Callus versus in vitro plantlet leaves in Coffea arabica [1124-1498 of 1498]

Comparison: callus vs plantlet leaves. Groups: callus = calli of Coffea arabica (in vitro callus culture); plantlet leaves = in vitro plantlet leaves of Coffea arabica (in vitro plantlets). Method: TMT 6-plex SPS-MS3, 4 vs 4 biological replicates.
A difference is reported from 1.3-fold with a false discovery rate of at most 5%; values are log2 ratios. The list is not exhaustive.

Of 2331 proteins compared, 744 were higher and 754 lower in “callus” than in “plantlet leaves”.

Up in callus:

| id | protein name | organism | log2 fold change | same direction in |
| --- | --- | --- | --- | --- |
| CDP09579 | Enoyl-CoA delta isomerase 3 |  | +0.6 | 4/4 |
| RPS15A | Small ribosomal subunit protein uS8 | Daucus carota | +0.6 | 4/4 |
| CDP02254 | Cystathionine gamma-synthase 1, chloroplastic |  | +0.6 | 4/4 |
| CDP03973 | Adrenodoxin-like protein 1, mitochondrial |  | +0.6 | 4/4 |
| GAPC2 | Glyceraldehyde-3-phosphate dehydrogenase 2, cytosolic | Oryza sativa | +0.6 | 4/4 |
| CDP14036 |  |  | +0.6 | 4/4 |
| CDP01341 | Succinate dehydrogenase subunit 5, mitochondrial |  | +0.6 | 4/4 |
| CDP11011 |  |  | +0.6 | 4/4 |
| CDP04172 | Peptide chain release factor PrfB1, chloroplastic |  | +0.6 | 4/4 |
| CDP00140 | Mannose-1-phosphate guanylyltransferase 1 |  | +0.6 | 4/4 |
| CDO98880 | Probable alanine--tRNA ligase, chloroplastic/mitochondrial |  | +0.6 | 4/4 |
| CDP15639 |  |  | +0.6 | 4/4 |
| CDP07201 | Nudix hydrolase 3 |  | +0.6 | 4/4 |
| CDP03794 | Nuclear transport factor 2 |  | +0.6 | 4/4 |
| CDO97576 | Transmembrane 9 superfamily member 1 |  | +0.6 | 4/4 |
| CDP13403 | Haloacid dehalogenase-like hydrolase domain-containing protein Sgpp |  | +0.6 | 4/4 |
| CDP07334 | Glutathione S-transferase PARB |  | +0.6 | 4/4 |
| CDP17586 | Tubulin alpha-1 chain |  | +0.6 | 4/4 |
| CDP12110 |  |  | +0.6 | 4/4 |
| CDP04322 |  |  | +0.6 | 4/4 |
| CDO97872 | Threonine synthase 1, chloroplastic |  | +0.6 | 4/4 |
| CDP17028 | Pto-interacting protein 1 |  | +0.6 | 4/4 |
| CDP00234 | Pyruvate dehydrogenase E1 component subunit alpha, mitochondrial |  | +0.6 | 4/4 |
| CDP04931 | TOM1-like protein 1 |  | +0.6 | 4/4 |
| CDP13874 |  |  | +0.6 | 4/4 |
| CDO98355 |  |  | +0.5 | 4/4 |
| RPL30 | Large ribosomal subunit protein eL30 | Zea mays | +0.5 | 4/4 |
| CDO98799 | Importin subunit alpha-1b |  | +0.5 | 4/4 |
| CDO99617 |  |  | +0.5 | 4/4 |
| CDO99609 | Putative secretory carrier-associated membrane protein 1 |  | +0.5 | 4/4 |
| CDP19957 | Probable pectate lyase 22 |  | +0.5 | 4/4 |
| CDP02739 | 2-hydroxyacyl-CoA lyase |  | +0.5 | 4/4 |
| CDP07184 |  |  | +0.5 | 4/4 |
| CDP04034 | Probable LRR receptor-like serine/threonine-protein kinase At1g06840 |  | +0.5 | 4/4 |
| CDO98754 |  |  | +0.5 | 4/4 |
| ATPB | ATP synthase subunit beta, mitochondrial | Daucus carota | +0.5 | 4/4 |
| CDP00021 |  |  | +0.5 | 4/4 |
| CDP16100 |  |  | +0.5 | 4/4 |
| CDP08197 |  |  | +0.5 | 4/4 |
| CDP18248 | Lon protease homolog, mitochondrial |  | +0.5 | 4/4 |
| CDP07217 |  |  | +0.5 | 4/4 |
| CDP11965 | TOM1-like protein 3 |  | +0.5 | 4/4 |
| CDO97352 |  |  | +0.5 | 4/4 |
| CDO97575 |  |  | +0.5 | 4/4 |
| CDO98449 | Protein CASP |  | +0.5 | 4/4 |
| CDP13555 | Succinate-semialdehyde dehydrogenase, mitochondrial |  | +0.5 | 4/4 |
| CDP05039 |  |  | +0.5 | 4/4 |
| At2g02050 | NADH dehydrogenase [ubiquinone] 1 beta subcomplex subunit 7 | Arabidopsis thaliana | +0.5 | 4/4 |
| CDP14998 | Gamma carbonic anhydrase-like 2, mitochondrial |  | +0.5 | 4/4 |
| CDP10479 | Pyrophosphate-energized vacuolar membrane proton pump |  | +0.5 | 4/4 |
| CDO97946 | eIF-2-alpha kinase GCN2 |  | +0.5 | 4/4 |
| CDP18230 |  |  | +0.5 | 4/4 |
| CDP06784 |  |  | +0.5 | 4/4 |
| CDP10758 | Germacrene A hydroxylase |  | +0.5 | 4/4 |
| CDP17310 | Ferredoxin--NADP reductase, chloroplastic |  | +0.5 | 4/4 |
| CDP01418 |  |  | +0.5 | 4/4 |
| CDP09905 | Hsp70-Hsp90 organizing protein 3 |  | +0.5 | 4/4 |
| CDO98675 | Pyruvate dehydrogenase E1 component subunit beta-2, mitochondrial |  | +0.5 | 4/4 |
| CDP14508 |  |  | +0.5 | 4/4 |
| CDP05266 | Probable fructokinase-6, chloroplastic |  | +0.5 | 4/4 |
| P34783 | Glyceraldehyde-3-phosphate dehydrogenase | Atriplex nummularia | +0.5 | 4/4 |
| CDP00719 | Vacuolar-sorting protein BRO1 |  | +0.5 | 4/4 |
| CDO98385 | Elongation factor 1-alpha |  | +0.5 | 4/4 |
| CDO97793 |  |  | +0.5 | 4/4 |
| CDP13880 |  |  | +0.5 | 4/4 |
| CDO98376 | Actin-interacting protein 1-2 |  | +0.5 | 4/4 |
| CDO98839 | Probable acylpyruvase FAHD1, mitochondrial |  | +0.5 | 4/4 |
| CDP09361 | Phenylalanine--tRNA ligase alpha subunit, cytoplasmic |  | +0.5 | 4/4 |
| CDP07557 | Anthocyanidin 3-O-glucosyltransferase 5 |  | +0.5 | 4/4 |
| CDP00814 | Phosphoglucomutase, cytoplasmic |  | +0.5 | 4/4 |
| CDP00063 | Enoyl-CoA delta isomerase 1, peroxisomal |  | +0.5 | 4/4 |
| CDP02029 | Succinate dehydrogenase [ubiquinone] flavoprotein subunit 1, mitochondrial |  | +0.5 | 4/4 |
| CDO98639 | Calmodulin |  | +0.5 | 4/4 |
| CDP15924 |  |  | +0.5 | 4/4 |
| CDP07738 | 60S ribosomal protein L31 |  | +0.5 | 4/4 |
| CDP11483 | Glucose-6-phosphate isomerase 1, chloroplastic |  | +0.5 | 4/4 |
| CDP06028 |  |  | +0.5 | 4/4 |
| CDP07674 | Citrate synthase, mitochondrial |  | +0.5 | 4/4 |
| CDP10900 | 60S ribosomal protein L9 |  | +0.5 | 4/4 |
| CDP10743 |  |  | +0.5 | 4/4 |
| CDO98283 |  |  | +0.5 | 4/4 |
| CDP06001 |  |  | +0.5 | 4/4 |
| CDP00510 | 6-phosphogluconate dehydrogenase, decarboxylating 2 |  | +0.5 | 4/4 |
| CDP05985 | Malate dehydrogenase, mitochondrial |  | +0.5 | 4/4 |
| CDP14599 | Caltractin |  | +0.5 | 4/4 |
| CDP20710 | PTI1-like tyrosine-protein kinase 3 |  | +0.5 | 4/4 |
| CDO97775 |  |  | +0.5 | 4/4 |
| CDP02971 |  |  | +0.5 | 4/4 |
| CDP03214 | Vacuolar protein sorting-associated protein 32 homolog 1 |  | +0.5 | 4/4 |
| CDP01916 |  |  | +0.5 | 4/4 |
| CDP05129 |  |  | +0.5 | 4/4 |
| CDP06469 |  |  | +0.5 | 4/4 |
| CDP08938 | V-type proton ATPase subunit a1 |  | +0.5 | 4/4 |
| CAMF1 | Calmodulin | Fagus sylvatica | +0.5 | 4/4 |
| CDP12683 |  |  | +0.5 | 4/4 |
| CDP13013 | Probable carboxylesterase 120 |  | +0.5 | 4/4 |
| CDP10625 | Ubiquitin-conjugating enzyme E2 variant 1D |  | +0.5 | 4/4 |
| CDO99275 | Cyanate hydratase |  | +0.5 | 4/4 |
| CDP18240 | Calreticulin |  | +0.5 | 4/4 |
| CDP09059 |  |  | +0.5 | 4/4 |
| CDO97932 | Serine/threonine protein phosphatase 2A 55 kDa regulatory subunit B beta isoform |  | +0.5 | 4/4 |
| CDP01406 |  |  | +0.5 | 4/4 |
| SHM4 | Serine hydroxymethyltransferase 4 | Arabidopsis thaliana | +0.5 | 4/4 |
| CDP11494 | Universal stress protein A-like protein |  | +0.5 | 4/4 |
| CDP13203 | AP-1 complex subunit mu-2 |  | +0.5 | 4/4 |
| CDP02324 |  |  | +0.5 | 4/4 |
| CDP06686 |  |  | +0.5 | 4/4 |
| CDP13169 | Protein EARLY-RESPONSIVE TO DEHYDRATION 7, chloroplastic |  | +0.5 | 4/4 |
| CDP17774 |  |  | +0.5 | 4/4 |
| CDP13653 | Proteasome activator subunit 4 |  | +0.5 | 4/4 |
| CDP09461 | DnaJ protein homolog |  | +0.5 | 4/4 |
| CDP20490 | Eukaryotic translation initiation factor 2 subunit beta |  | +0.5 | 4/4 |
| CDO99576 | Proline iminopeptidase |  | +0.5 | 4/4 |
| CDP02710 | Protease Do-like 7 |  | +0.5 | 4/4 |
| CDP11139 | Probable 2-oxoglutarate-dependent dioxygenase AOP1 |  | +0.4 | 4/4 |
| CDP02802 | Dolichyl-diphosphooligosaccharide--protein glycosyltransferase 48 kDa subunit |  | +0.4 | 4/4 |
| CDP05917 | Vesicle-fusing ATPase |  | +0.4 | 4/4 |
| CDP10931 | Mitochondrial import inner membrane translocase subunit Tim9 |  | +0.4 | 4/4 |
| CDP00642 | Glutamine--tRNA ligase |  | +0.4 | 4/4 |
| CDP02560 | ABC transporter F family member 5 |  | +0.4 | 4/4 |
| CDP05116 | Plastidial pyruvate kinase 2 |  | +0.4 | 4/4 |
| CDP01950 |  |  | +0.4 | 4/4 |
| CDP00781 | Non-functional target of rapamycin complex subunit LST8-2 |  | +0.4 | 4/4 |
| CDO97329 | Probable pectin methylesterase CGR2 |  | +0.4 | 4/4 |
| GRF1 | 14-3-3-like protein GF14-6 | Zea mays | +0.4 | 4/4 |
| CDP04872 | Heat shock 70 kDa protein 15 |  | +0.4 | 4/4 |
| CDP08399 |  |  | +0.4 | 4/4 |
| CDP11230 | Phosphatase IMPL1, chloroplastic |  | +0.4 | 4/4 |
| CDP05996 | Protein DJ-1 homolog B |  | +0.4 | 4/4 |
| CDP14668 | Valine--tRNA ligase, chloroplastic/mitochondrial 2 |  | +0.4 | 4/4 |
| CDP02298 | Alpha-1,4 glucan phosphorylase L-1 isozyme, chloroplastic/amyloplastic |  | +0.4 | 4/4 |
| CDP10034 | ATP synthase subunit gamma, mitochondrial |  | +0.4 | 4/4 |
| CDP00050 |  |  | +0.4 | 4/4 |
| CDP03407 |  |  | +0.4 | 4/4 |
| CDP00645 | Cysteine--tRNA ligase 2, cytoplasmic |  | +0.4 | 4/4 |
| CDP09376 |  |  | +0.4 | 4/4 |
| CDP14054 | 26S proteasome non-ATPase regulatory subunit 7 homolog A |  | +0.4 | 4/4 |
| CDP04901 | 40S ribosomal protein S28 |  | +0.4 | 4/4 |
| CDP08545 | DNA damage-repair/toleration protein DRT102 |  | +0.4 | 4/4 |
| CDP12689 | Isoleucine--tRNA ligase, chloroplastic/mitochondrial |  | +0.4 | 4/4 |
| CDP06090 | Tyrosine--tRNA ligase 1, cytoplasmic |  | +0.4 | 4/4 |
| CDP00432 | Probable inactive purple acid phosphatase 1 |  | +0.4 | 4/4 |
| CDP13052 | ABC transporter B family member 2 |  | +0.4 | 4/4 |
| CDP04856 | UDP-glycosyltransferase 91D1 |  | +0.4 | 4/4 |
| CDP19477 | Trans-cinnamate 4-monooxygenase |  | +0.4 | 4/4 |
| CDO97216 |  |  | +0.4 | 4/4 |
| PAC1 | Proteasome subunit alpha type-4 | Spinacia oleracea | +0.4 | 4/4 |
| CDP05070 | Protein BOBBER 1 |  | +0.4 | 4/4 |
| CDP02869 | Vacuolar protein sorting-associated protein 53 A |  | +0.4 | 4/4 |
| CDP13940 | Ribosome biogenesis protein NOP53 |  | +0.4 | 4/4 |
| CDP03836 |  |  | +0.4 | 4/4 |
| P04464 | Calmodulin | Triticum aestivum | +0.4 | 4/4 |
| SIR1 | Sulfite reductase 1 [ferredoxin], chloroplastic | Nicotiana tabacum | +0.4 | 4/4 |
| CDP08934 | 40S ribosomal protein S23 |  | +0.4 | 4/4 |
| CDP09627 | Proteasome subunit beta type-4 |  | +0.4 | 4/4 |
| CDP00030 |  |  | +0.4 | 4/4 |
| CDP07127 | Beta-galactosidase 8 |  | +0.4 | 4/4 |
| CDP17055 |  |  | +0.4 | 4/4 |
| CDP09157 | Beta-xylosidase/alpha-L-arabinofuranosidase 2 |  | +0.4 | 4/4 |
| CDO97707 | Arginase 1, mitochondrial |  | +0.4 | 4/4 |
| CDP08764 | 60S ribosomal protein L9 |  | +0.4 | 4/4 |
| CDP00056 |  |  | +0.4 | 4/4 |
| CDP08925 | ATP synthase subunit d, mitochondrial |  | +0.4 | 4/4 |
| CDP11183 |  |  | +0.4 | 4/4 |
| CDP01178 |  |  | +0.4 | 4/4 |
| CDP13255 | Proteasome subunit beta type-7-B |  | +0.4 | 4/4 |
| CDO99869 |  |  | +0.4 | 4/4 |
| CDP08359 | GTP-binding protein YPTM2 |  | +0.4 | 4/4 |
| CDP18482 |  |  | +0.4 | 4/4 |
| CDP02648 |  |  | +0.4 | 4/4 |
| CDO97885 | Dihydrolipoyllysine-residue acetyltransferase component 3 of pyruvate dehydrogenase complex, mitochondrial |  | +0.4 | 4/4 |
| CDO98567 | E3 ubiquitin-protein ligase RING1 |  | +0.4 | 4/4 |
| CDP12058 | Golgin candidate 6 |  | +0.4 | 4/4 |
| CDP13158 | WEB family protein At5g16730, chloroplastic |  | +0.4 | 4/4 |
| CDO99659 | Universal stress protein PHOS34 |  | +0.4 | 4/4 |
| CDP19062 | 60S ribosomal protein L13-1 |  | +0.4 | 4/4 |
| CDP19530 | 4-hydroxy-tetrahydrodipicolinate synthase, chloroplastic |  | +0.4 | 4/4 |
| CDO97914 | Protein ROOT HAIR DEFECTIVE 3 |  | +0.4 | 4/4 |
| CDP17087 | DnaJ protein ERDJ3B |  | +0.4 | 4/4 |
| CDP02221 |  |  | +0.4 | 4/4 |
| CDP03756 | Dolichyl-diphosphooligosaccharide--protein glycosyltransferase subunit 2 |  | +0.4 | 4/4 |
| CDP02830 | Eukaryotic translation initiation factor isoform 4G-1 |  | +0.4 | 4/4 |
| CDP14881 | Plasma membrane ATPase 3 |  | +0.4 | 4/4 |

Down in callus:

| id | description | matched species | log2 fold change | same direction in |
| --- | --- | --- | --- | --- |
| CDO97545 | Ankyrin repeat domain-containing protein 2B |  | -0.7 | 4/4 |
| CDP10985 |  |  | -0.7 | 4/4 |
| CDP17112 |  |  | -0.7 | 4/4 |
| CDP01147 | Uncharacterized oxidoreductase At4g09670 |  | -0.7 | 4/4 |
| CDP09978 |  |  | -0.7 | 4/4 |
| CDP07376 | Synaptotagmin-2 |  | -0.7 | 4/4 |
| GSA1 | Glutamate-1-semialdehyde 2,1-aminomutase, chloroplastic | Glycine max | -0.7 | 4/4 |
| CDO97773 | 15-cis-phytoene desaturase, chloroplastic/chromoplastic |  | -0.7 | 4/4 |
| CDP19913 | Probable cinnamyl alcohol dehydrogenase 9 |  | -0.7 | 4/4 |
| CDP03793 |  |  | -0.7 | 4/4 |
| CDP08624 | Heterogeneous nuclear ribonucleoprotein Q |  | -0.7 | 4/4 |
| CDP03161 | WD-40 repeat-containing protein MSI4 |  | -0.7 | 4/4 |
| CDP15408 | Cell division protein FtsZ homolog 2-2, chloroplastic |  | -0.7 | 4/4 |
| CDP02799 | Allene oxide cyclase 3, chloroplastic |  | -0.7 | 4/4 |
| CDO98630 | Protein REDOX 2 |  | -0.7 | 4/4 |
| CDP11901 | Dirigent protein 23 |  | -0.7 | 4/4 |
| CDP18953 | Acetyl-CoA acetyltransferase, cytosolic 1 |  | -0.7 | 4/4 |
| CDP08269 | UDP-sulfoquinovose synthase, chloroplastic |  | -0.7 | 4/4 |
| CDP01980 | Proteasome subunit beta type-1 |  | -0.7 | 4/4 |
| CDP09210 | Asparagine synthetase [glutamine-hydrolyzing] |  | -0.7 | 4/4 |
| CDP21265 | RGG repeats nuclear RNA binding protein A |  | -0.7 | 4/4 |
| CDP20511 | Subtilisin-like protease SBT1.4 |  | -0.7 | 4/4 |
| CDO99637 | External alternative NAD(P)H-ubiquinone oxidoreductase B2, mitochondrial |  | -0.7 | 4/4 |
| CDP08620 | Pyruvate dehydrogenase E1 component subunit alpha-3, chloroplastic |  | -0.7 | 4/4 |
| CDP13908 |  |  | -0.7 | 4/4 |
| CDP08863 |  |  | -0.7 | 4/4 |
| CDP12845 | Nucleolin 1 |  | -0.7 | 4/4 |
| CDO98607 |  |  | -0.7 | 4/4 |
| CDO99818 | Probable small nuclear ribonucleoprotein F |  | -0.7 | 4/4 |
| CDP02722 | ATP-dependent Clp protease proteolytic subunit 3, chloroplastic |  | -0.7 | 4/4 |
| CDO99010 | Peroxiredoxin-2F, mitochondrial |  | -0.7 | 4/4 |
| UPTG | Probable UDP-arabinopyranose mutase 1 | Zea mays | -0.7 | 4/4 |
| CDP18113 | Probable glutathione peroxidase 2 |  | -0.7 | 4/4 |
| CDP00974 | Tubulin alpha chain |  | -0.7 | 4/4 |
| CDP19639 | 18.5 kDa class I heat shock protein |  | -0.7 | 4/4 |
| CDP11000 | DEAD-box ATP-dependent RNA helicase 21 |  | -0.7 | 4/4 |
| CDP04123 |  |  | -0.7 | 4/4 |
| CDP01129 |  |  | -0.7 | 4/4 |
| CDP00808 | Protein ARABIDILLO 1 |  | -0.7 | 4/4 |
| NAD7 | NADH dehydrogenase [ubiquinone] iron-sulfur protein 2 | Arabidopsis thaliana | -0.7 | 4/4 |
| CDP16732 |  |  | -0.7 | 4/4 |
| CDP04321 |  |  | -0.7 | 4/4 |
| CDP18532 |  |  | -0.7 | 4/4 |
| CDP04187 | Biotin carboxyl carrier protein of acetyl-CoA carboxylase, chloroplastic |  | -0.7 | 4/4 |
| CDO98606 | Sucrose synthase 6 |  | -0.7 | 4/4 |
| CDP17768 | Glutathione S-transferase zeta class |  | -0.7 | 4/4 |
| CDP02434 |  |  | -0.6 | 4/4 |
| CDP19849 | Nucleolin 2 |  | -0.6 | 4/4 |
| CDP08765 |  |  | -0.6 | 4/4 |
| CDP15416 |  |  | -0.6 | 4/4 |
| CDP15567 | Serine/threonine-protein phosphatase BSL3 |  | -0.6 | 4/4 |
| CDP14238 | Tropinone reductase homolog At2g29150 |  | -0.6 | 4/4 |
| CDP15126 |  |  | -0.6 | 4/4 |
| CDP16507 | Protein TIC 40, chloroplastic |  | -0.6 | 4/4 |
| O82147 | Spermidine synthase | Coffea arabica | -0.6 | 4/4 |
| CDP07689 | Zinc finger CCCH domain-containing protein 14 |  | -0.6 | 4/4 |
| CDP08239 |  |  | -0.6 | 4/4 |
| CDP00263 |  |  | -0.6 | 4/4 |
| CDP14165 | S-formylglutathione hydrolase |  | -0.6 | 4/4 |
| CDP11305 | Small ubiquitin-related modifier 1 |  | -0.6 | 4/4 |
| CDP11274 |  |  | -0.6 | 4/4 |
| CDO97030 |  |  | -0.6 | 4/4 |
| CDP00214 |  |  | -0.6 | 4/4 |
| CDP13239 | Eukaryotic translation initiation factor 4B1 |  | -0.6 | 4/4 |
| CDP18734 |  |  | -0.6 | 4/4 |
| CDP14052 | Eukaryotic translation initiation factor 3 subunit F |  | -0.6 | 4/4 |
| CDP17887 | 3-ketoacyl-CoA synthase 10 |  | -0.6 | 4/4 |
| CDP13019 | 3-O-acetylpapaveroxine carboxylesterase CXE2 |  | -0.6 | 4/4 |
| CDP18351 |  |  | -0.6 | 4/4 |
| CDP07390 |  |  | -0.6 | 4/4 |
| CDP07181 |  |  | -0.6 | 4/4 |
| CDP15620 |  |  | -0.6 | 4/4 |
| CDP19155 | Outer envelope pore protein 37, chloroplastic |  | -0.6 | 4/4 |
| CDO97901 | Heterogeneous nuclear ribonucleoprotein 1 |  | -0.6 | 4/4 |
| CDP15269 | Pectinesterase 3 |  | -0.6 | 4/4 |
| CDP20502 | 60S ribosomal protein L32-1 |  | -0.6 | 4/4 |
| CDP17307 |  |  | -0.6 | 4/4 |
| CDP10579 | MD-2-related lipid-recognition protein ROSY1 |  | -0.6 | 4/4 |
| CDO97160 | Presequence protease 1, chloroplastic/mitochondrial |  | -0.6 | 4/4 |
| CDP00558 | Protein CROWDED NUCLEI 4 |  | -0.6 | 4/4 |
| CDP15722 | V-type proton ATPase subunit C |  | -0.6 | 4/4 |
| CDP16968 | DEAD-box ATP-dependent RNA helicase 35 |  | -0.6 | 4/4 |
| CDO99963 |  |  | -0.6 | 4/4 |
| CDP06216 | AIG2-like protein D |  | -0.6 | 4/4 |
| P00066 | Cytochrome c | Nigella damascena | -0.6 | 4/4 |
| CDP06647 | Probable histone H2A.1 |  | -0.6 | 4/4 |
| CDP02102 | Universal stress protein A-like protein |  | -0.6 | 4/4 |
| CDP13960 | Biotin carboxyl carrier protein of acetyl-CoA carboxylase 2, chloroplastic |  | -0.6 | 4/4 |
| CDP11726 |  |  | -0.6 | 4/4 |
| CDP09009 |  |  | -0.6 | 4/4 |
| CDP10068 |  |  | -0.6 | 4/4 |
| CDP13766 | Acyl-CoA--sterol O-acyltransferase 1 |  | -0.6 | 4/4 |
| CDP05390 |  |  | -0.6 | 4/4 |
| CDP11651 |  |  | -0.6 | 4/4 |
| CDP14114 | Villin-4 |  | -0.6 | 4/4 |
| CDP10449 |  |  | -0.5 | 4/4 |
| CDO97106 |  |  | -0.5 | 4/4 |
| CDP04965 |  |  | -0.5 | 4/4 |
| CDO99306 | Pre-mRNA-processing factor 19 |  | -0.5 | 4/4 |
| CDP12877 | Probable phosphoribosylformylglycinamidine synthase, chloroplastic/mitochondrial |  | -0.5 | 4/4 |
| CDP05304 | Probable calcium-binding protein CML13 |  | -0.5 | 4/4 |
| CDP08001 |  |  | -0.5 | 4/4 |
| CDP12309 |  |  | -0.5 | 4/4 |
| CDP10363 | UDP-glycosyltransferase 92A1 |  | -0.5 | 4/4 |
| CDP01838 | Phospholipase D delta |  | -0.5 | 4/4 |
| CDP07142 | Probable acyl-CoA dehydrogenase IBR3 |  | -0.5 | 4/4 |
| CDP03824 | Monothiol glutaredoxin-S12, chloroplastic |  | -0.5 | 4/4 |
| CDP14214 | L-galactono-1,4-lactone dehydrogenase, mitochondrial |  | -0.5 | 4/4 |
| CDP19319 | Polyadenylate-binding protein-interacting protein 8 |  | -0.5 | 4/4 |
| CDP19296 | Pre-mRNA-processing-splicing factor 8A |  | -0.5 | 4/4 |
| CDP21429 | Kirola |  | -0.5 | 4/4 |
| CDP07952 | protein SLOW GREEN 1, chloroplastic |  | -0.5 | 4/4 |
| CDP00182 | Serine/arginine-rich splicing factor RSZ21 |  | -0.5 | 4/4 |
| CDP15881 | Prohibitin-1, mitochondrial |  | -0.5 | 4/4 |
| CDP08841 |  |  | -0.5 | 4/4 |
| CDP15235 |  |  | -0.5 | 4/4 |
| CDP01668 | Probable LRR receptor-like serine/threonine-protein kinase At1g56130 |  | -0.5 | 4/4 |
| CDP09238 | Cinnamoyl-CoA reductase 1 |  | -0.5 | 4/4 |
| CDP20651 | V-type proton ATPase subunit a3 |  | -0.5 | 4/4 |
| PAF1 | Proteasome subunit alpha type-1-A | Arabidopsis thaliana | -0.5 | 4/4 |
| CDO98745 | Galactokinase |  | -0.5 | 4/4 |
| VHA-B2 | V-type proton ATPase subunit B2 | Arabidopsis thaliana | -0.5 | 4/4 |
| CDP01115 |  |  | -0.5 | 4/4 |
| CDP20377 | Mitogen-activated protein kinase 3 |  | -0.5 | 4/4 |
| CDP09667 | Protein argonaute 14 |  | -0.5 | 4/4 |
| CDP08237 |  |  | -0.5 | 4/4 |
| CDP15862 | Uncharacterized protein At4g28440 |  | -0.5 | 4/4 |
| CDP15575 |  |  | -0.5 | 4/4 |
| CDP17872 | Probable cytosolic oligopeptidase A |  | -0.5 | 4/4 |
| CDP21826 |  |  | -0.5 | 4/4 |
| CDP04411 |  |  | -0.5 | 4/4 |
| CDP04069 | Protein TIC110, chloroplastic |  | -0.5 | 4/4 |
| CDP19352 | Nuclear-pore anchor |  | -0.5 | 4/4 |
| CDP04109 | Plasma membrane-associated cation-binding protein 1 |  | -0.5 | 4/4 |
| CDP18783 | DNA mismatch repair protein MSH6 |  | -0.5 | 4/4 |
| CDP11711 | 26S proteasome non-ATPase regulatory subunit 13 homolog A |  | -0.5 | 4/4 |
| CDP13017 | 3-O-acetylpapaveroxine carboxylesterase CXE1 |  | -0.5 | 4/4 |
| CDP14621 | Eukaryotic translation initiation factor 3 subunit H |  | -0.5 | 4/4 |
| CDP18161 |  |  | -0.5 | 4/4 |
| CDP13608 | Peptidyl-prolyl cis-trans isomerase CYP59 |  | -0.5 | 4/4 |
| CDP19154 | Pyruvate dehydrogenase E1 component subunit beta-3, chloroplastic |  | -0.5 | 4/4 |
| CDP12035 | Probable aquaporin PIP1-2 |  | -0.5 | 4/4 |
| CDP18962 |  |  | -0.5 | 4/4 |
| CDO97538 |  |  | -0.5 | 4/4 |
| CDP00647 | Chaperone protein dnaJ 15 |  | -0.5 | 4/4 |
| CDO99280 |  |  | -0.5 | 4/4 |
| CDP05842 |  |  | -0.5 | 4/4 |
| CDP09239 | Glucan endo-1,3-beta-glucosidase 9 |  | -0.5 | 4/4 |
| CDP06006 | Phosphoenolpyruvate carboxylase |  | -0.4 | 4/4 |
| CDP05074 |  |  | -0.4 | 4/4 |
| CDP06782 | S-adenosylmethionine synthase 3 |  | -0.4 | 4/4 |
| CDP06806 | UDP-glucuronic acid decarboxylase 4 |  | -0.4 | 4/4 |
| CDP15200 | ATP-citrate synthase alpha chain protein 2 |  | -0.4 | 4/4 |
| CDP15439 | Probable small nuclear ribonucleoprotein G |  | -0.4 | 4/4 |
| CDP21610 |  |  | -0.4 | 4/4 |
| CDP18652 |  |  | -0.4 | 4/4 |
| CDO99201 |  |  | -0.4 | 4/4 |
| CDP05766 |  |  | -0.4 | 4/4 |
| CDP01496 |  |  | -0.4 | 4/4 |
| CDP13492 | Uncharacterized protein At2g34160 |  | -0.4 | 4/4 |
| CDP03928 | NADPH-dependent alkenal/one oxidoreductase, chloroplastic |  | -0.4 | 4/4 |
| CDP04477 | Fumarylacetoacetase |  | -0.4 | 4/4 |
| CDO98274 | U2 small nuclear ribonucleoprotein A' |  | -0.4 | 4/4 |
| CDO99063 | Cysteine synthase |  | -0.4 | 4/4 |
| CDP14179 | Glucan endo-1,3-beta-glucosidase, acidic isoform PR-Q' |  | -0.4 | 4/4 |
| CDP13709 |  |  | -0.4 | 4/4 |
| CDP07760 | Thylakoid lumenal 19 kDa protein, chloroplastic |  | -0.4 | 4/4 |
| CDP00913 |  |  | -0.4 | 4/4 |
| CDP12780 |  |  | -0.4 | 4/4 |
| rps8 | Small ribosomal subunit protein uS8c | Coffea arabica | -0.4 | 4/4 |
| CDP09748 | Probable glutathione peroxidase 8 |  | -0.4 | 4/4 |
| RUB1 | Ubiquitin-NEDD8-like protein RUB1 | Arabidopsis thaliana | -0.4 | 4/4 |
| CDP00008 | Serine/arginine-rich splicing factor RS2Z33 |  | -0.4 | 4/4 |
| CDP05076 | Glutamate synthase |  | -0.4 | 4/4 |
| CDP06955 | Peptidyl-prolyl cis-trans isomerase CYP71 |  | -0.4 | 4/4 |
| GAD | Glutamate decarboxylase | Petunia hybrida | -0.4 | 4/4 |
| CDP00491 |  |  | -0.4 | 4/4 |
| MTHFR2 | Methylenetetrahydrofolate reductase (NADH) 2 | Arabidopsis thaliana | -0.4 | 4/4 |
| CDO99998 | Serine/threonine protein phosphatase 2A regulatory subunit B''beta |  | -0.4 | 4/4 |
| CDP18045 | Elongation factor 2 |  | -0.4 | 4/4 |
| CDP09706 | Cysteine proteinase inhibitor 6 |  | -0.4 | 4/4 |
| CDP04412 |  |  | -0.4 | 4/4 |
| CDP07394 | Tubulin beta-1 chain |  | -0.4 | 4/4 |
| CDO99587 |  |  | -0.4 | 4/4 |
| CDP17000 | Proteasome subunit alpha type-2-B |  | -0.4 | 4/4 |
| CDP10310 |  |  | -0.4 | 4/4 |
| CDP19409 | Ricin B-like lectin R40G3 |  | -0.4 | 4/4 |
| CDP04844 | T-complex protein 1 subunit eta |  | -0.4 | 4/4 |
| CDP16031 | 60S ribosomal protein L27-3 |  | -0.4 | 4/4 |
| CDP14544 |  |  | -0.4 | 4/4 |
| CDP17806 |  |  | -0.4 | 4/4 |
| CDO99039 | Linoleate 9S-lipoxygenase 5 |  | -0.4 | 4/4 |